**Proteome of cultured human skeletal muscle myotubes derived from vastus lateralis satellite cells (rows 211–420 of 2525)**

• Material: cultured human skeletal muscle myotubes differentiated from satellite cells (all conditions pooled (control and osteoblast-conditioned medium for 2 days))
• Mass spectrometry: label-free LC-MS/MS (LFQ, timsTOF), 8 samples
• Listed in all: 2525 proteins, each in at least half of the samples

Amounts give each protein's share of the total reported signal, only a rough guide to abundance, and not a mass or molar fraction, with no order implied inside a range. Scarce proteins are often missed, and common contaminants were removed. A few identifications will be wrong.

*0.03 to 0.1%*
gene name	description
ACAA2	3-ketoacyl-CoA thiolase, mitochondrial
ACADVL	Very long-chain specific acyl-CoA dehydrogenase, mitochondrial
ACO2	Aconitate hydratase, mitochondrial
ACSL3	Fatty acid CoA ligase Acsl3
AIFM1	Apoptosis-inducing factor 1, mitochondrial
AK2	Adenylate kinase 2, mitochondrial
ALDH1A1	Aldehyde dehydrogenase 1A1
ALDOC	Fructose-bisphosphate aldolase C
ALPL	Alkaline phosphatase, tissue-nonspecific isozyme
ARL6IP5	PRA1 family protein 3
ARPC3	Actin-related protein 2/3 complex subunit 3
ATP1A1	Sodium/potassium-transporting ATPase subunit alpha-1
ATP2A2	Sarcoplasmic/endoplasmic reticulum calcium ATPase 2
ATP5F1C	ATP synthase F(1) complex subunit gamma, mitochondrial
ATP5MF	ATP synthase F(0) complex subunit f, mitochondrial
ATP5MG	ATP synthase F(0) complex subunit g, mitochondrial
ATP5PO	ATP synthase peripheral stalk subunit OSCP, mitochondrial
BIN1	Myc box-dependent-interacting protein 1
CAP1	Adenylyl cyclase-associated protein 1
CAPZA1	F-actin-capping protein subunit alpha-1
CAPZB	F-actin-capping protein subunit beta
CAVIN3	Caveolae-associated protein 3
CCT4	T-complex protein 1 subunit delta
CCT6A	T-complex protein 1 subunit zeta
CCT8	T-complex protein 1 subunit theta
CDC42	Cell division control protein 42 homolog
CFL2	Cofilin-2
CLIC4	Chloride intracellular channel protein 4
CNN2	Calponin-2
CNN3	Calponin-3
CNPY2	Protein canopy homolog 2
COL1A2	Collagen alpha-2(I) chain
COL6A3	Collagen alpha-3(VI) chain
COMT	Catechol O-methyltransferase
CORO1C	Coronin-1C
CRIP2	Cysteine-rich protein 2
DCLK1	Serine/threonine-protein kinase DCLK1
DDOST	Dolichyl-diphosphooligosaccharide--protein glycosyltransferase 48 kDa subunit
DECR1	2,4-dienoyl-CoA reductase [(3E)-enoyl-CoA-producing], mitochondrial
DPYSL2	Dihydropyrimidinase-related protein 2
DYNC1H1	Cytoplasmic dynein 1 heavy chain 1
ECH1	Delta(3,5)-Delta(2,4)-dienoyl-CoA isomerase, mitochondrial
ECHS1	Enoyl-CoA hydratase, mitochondrial
EEA1	Early endosome antigen 1
EIF2S1	Eukaryotic translation initiation factor 2 subunit 1
EIF4A1	Eukaryotic initiation factor 4A-I
ENO3	Beta-enolase
ERP29	Endoplasmic reticulum resident protein 29
ESYT1	Extended synaptotagmin-1
ETFA	Electron transfer flavoprotein subunit alpha, mitochondrial
ETFB	Electron transfer flavoprotein subunit beta
F13A1	Coagulation factor XIII A chain
FAP	Prolyl endopeptidase FAP
FLNB	Filamin-B
FLOT1	Flotillin-1
GDI2	Rab GDP dissociation inhibitor beta
GLS	Glutaminase kidney isoform, mitochondrial
GMFB	Glia maturation factor beta
GNAI2	Guanine nucleotide-binding protein G(i) subunit alpha-2
GNB2	Guanine nucleotide-binding protein G(I)/G(S)/G(T) subunit beta-2
GNG12	Guanine nucleotide-binding protein G(I)/G(S)/G(O) subunit gamma-12
GNS	N-acetylglucosamine-6-sulfatase
GOT2	Aspartate aminotransferase, mitochondrial
GPI	Glucose-6-phosphate isomerase
GRN	Progranulin
GSTK1	Glutathione S-transferase kappa 1
HADHB	Trifunctional enzyme subunit beta, mitochondrial
HDLBP	Vigilin
HLA-A	HLA class I histocompatibility antigen, A alpha chain
HNRNPA0	Heterogeneous nuclear ribonucleoprotein A0
HNRNPA3	Heterogeneous nuclear ribonucleoprotein A3
HNRNPH3	Heterogeneous nuclear ribonucleoprotein H3
HNRNPM	Heterogeneous nuclear ribonucleoprotein M
HSD17B10	3-hydroxyacyl-CoA dehydrogenase type-2
HSP90AA1	Heat shock protein HSP 90-alpha
HYOU1	Hypoxia up-regulated protein 1
ILF2	Interleukin enhancer-binding factor 2
IMMT	MICOS complex subunit MIC60
ITGAV	Integrin alpha-V
KLHL41	Kelch-like protein 41
KPNB1	Importin subunit beta-1
LAMC1	Laminin subunit gamma-1
LASP1	LIM and SH3 domain protein 1
LDHB	L-lactate dehydrogenase B chain
LIMA1	LIM domain and actin-binding protein 1
LMAN1	Protein ERGIC-53
MACROH2A1	Core histone macro-H2A.1
MANF	Mesencephalic astrocyte-derived neurotrophic factor
MAP4	Microtubule-associated protein 4
MATR3	Matrin-3
MDH1	Malate dehydrogenase, cytoplasmic
MRC2	C-type mannose receptor 2
MRTO4	mRNA turnover protein 4 homolog
MVP	Major vault protein
MYH8	Myosin-8
MYL6	Myosin light polypeptide 6
MYO1B	Unconventional myosin-Ib
MYO1C	Unconventional myosin-Ic
MYOF	Myoferlin
NACA	Nascent polypeptide-associated complex subunit alpha, muscle-specific form
NAP1L1	Nucleosome assembly protein 1-like 1
NPC2	NPC intracellular cholesterol transporter 2
OSTC	Oligosaccharyltransferase complex subunit OSTC
P4HA1	Prolyl 4-hydroxylase subunit alpha-1
P4HA2	Prolyl 4-hydroxylase subunit alpha-2
PALLD	Palladin
PCBP1	Poly(rC)-binding protein 1
PCBP2	Poly(rC)-binding protein 2
PDHB	Pyruvate dehydrogenase E1 component subunit beta, mitochondrial
PDLIM3	PDZ and LIM domain protein 3
PGD	6-phosphogluconate dehydrogenase, decarboxylating
PGRMC2	Membrane-associated progesterone receptor component 2
PLP2	Proteolipid protein 2
PPP2R1A	Serine/threonine-protein phosphatase 2A 65 kDa regulatory subunit A alpha isoform
PRAF2	PRA1 family protein 2
PRDX4	Peroxiredoxin-4
PRKCSH	Glucosidase 2 subunit beta
PTBP1	Polypyrimidine tract-binding protein 1
PTMS	Parathymosin
RAB14	Ras-related protein Rab-14
RAB2A	Ras-related protein Rab-2A
RAB7A	Ras-related protein Rab-7a
RACK1	Small ribosomal subunit protein RACK1
RAP1B/RAP1BL	Ras-related protein Rap-1b
RBMX/RBMXL1	RNA-binding motif protein, X chromosome
RCN1	Reticulocalbin-1
RCN3	Reticulocalbin-3
RNH1	Ribonuclease inhibitor
RPL10A	Large ribosomal subunit protein uL1
RPL15	Large ribosomal subunit protein eL15
RPL17	Large ribosomal subunit protein uL22
RPL18A	Large ribosomal subunit protein eL20
RPL21	Large ribosomal subunit protein eL21
RPL22	Large ribosomal subunit protein eL22
RPL23A	Large ribosomal subunit protein uL23
RPL26/RPL26L1	Large ribosomal subunit protein uL24
RPL27A	Large ribosomal subunit protein uL15
RPL28	Large ribosomal subunit protein eL28
RPL30	Large ribosomal subunit protein eL30
RPL32	Large ribosomal subunit protein eL32
RPL36	Large ribosomal subunit protein eL36
RPL37A	Large ribosomal subunit protein eL43
RPL5	Large ribosomal subunit protein uL18
RPL8	Large ribosomal subunit protein uL2
RPLP2	Large ribosomal subunit protein P2
RPS10	Small ribosomal subunit protein eS10
RPS11	Small ribosomal subunit protein uS17
RPS14	Small ribosomal subunit protein uS11
RPS15A	Small ribosomal subunit protein uS8
RPS2	Small ribosomal subunit protein uS5
RPS20	Small ribosomal subunit protein uS10
RPS24	Small ribosomal subunit protein eS24
RPS25	Small ribosomal subunit protein eS25
RPS26	Small ribosomal subunit protein eS26
RPS27L	Ribosomal protein eS27-like
RPS28	Small ribosomal subunit protein eS28
RPS4X	Small ribosomal subunit protein eS4, X isoform
RPS5	Small ribosomal subunit protein uS7
RPS6	Small ribosomal subunit protein eS6
RPS9	Small ribosomal subunit protein uS4
S100A11	Protein S100-A11
SCARB2	Lysosome membrane protein 2
SEC61B	Protein transport protein Sec61 subunit beta
SEPTIN2	Septin-2
SEPTIN7	Septin-7
SEPTIN9	Septin-9
SFPQ	Splicing factor, proline- and glutamine-rich
SH3BGRL3	SH3 domain-binding glutamic acid-rich-like protein 3
SHMT2	Serine hydroxymethyltransferase, mitochondrial
SLC1A5	Neutral amino acid transporter B(0)
SLC25A11	Mitochondrial 2-oxoglutarate/malate carrier protein
SND1	Staphylococcal nuclease domain-containing protein 1
SNRPD3	Small nuclear ribonucleoprotein Sm D3
SNRPE	Small nuclear ribonucleoprotein E
SOD1	Superoxide dismutase [Cu-Zn]
SOD2	Superoxide dismutase [Mn], mitochondrial
SPTAN1	Spectrin alpha chain, non-erythrocytic 1
SPTBN1	Spectrin beta chain, non-erythrocytic 1
SRP14	Signal recognition particle 14 kDa protein
SRPRB	Signal recognition particle receptor subunit beta
SRSF3	Serine/arginine-rich splicing factor 3
SSR4	Translocon-associated protein subunit delta
STAT1	Signal transducer and activator of transcription 1-alpha/beta
STOML2	Stomatin-like protein 2, mitochondrial
SUCLG1	Succinate--CoA ligase [ADP/GDP-forming] subunit alpha, mitochondrial
SYNCRIP	Heterogeneous nuclear ribonucleoprotein Q
TAGLN2	Transgelin-2
TALDO1	Transaldolase
TFRC	Transferrin receptor protein 1
TLN1	Talin-1
TMED10	Transmembrane emp24 domain-containing protein 10
TMED9	Transmembrane emp24 domain-containing protein 9
TNNT1	Troponin T, slow skeletal muscle
TNNT2	Troponin T, cardiac muscle
TRIM28	Transcription intermediary factor 1-beta
TTN	Titin
TUBB2A/TUBB2B	Tubulin beta-2A chain
TUFM	Elongation factor Tu, mitochondrial
UBA1	Ubiquitin-like modifier-activating enzyme 1
UCHL1	Ubiquitin carboxyl-terminal hydrolase isozyme L1
UQCRC1	Cytochrome b-c1 complex subunit 1, mitochondrial
UQCRC2	Cytochrome b-c1 complex subunit 2, mitochondrial
UTP15	U3 small nucleolar RNA-associated protein 15 homolog
VAMP3	Vesicle-associated membrane protein 3
VAPA	Vesicle-associated membrane protein-associated protein A
WDR1	WD repeat-containing protein 1
XIRP1	Xin actin-binding repeat-containing protein 1
XRCC5	X-ray repair cross-complementing protein 5
YBX1	Y-box-binding protein 1
YWHAQ	14-3-3 protein theta